== Felis catus NUDT5 – Nudix hydrolase domain-containing protein ==

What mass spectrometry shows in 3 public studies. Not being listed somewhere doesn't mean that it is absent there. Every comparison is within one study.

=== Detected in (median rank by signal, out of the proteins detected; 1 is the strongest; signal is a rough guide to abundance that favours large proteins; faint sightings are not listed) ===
- oocytes	#100 of 3200 (1 study)
- connective tissue	#990 of 1800 (1 study)
- renal cortex	#1400 of 2600 (1 study)
- renal medulla	#1300 of 2400 (1 study)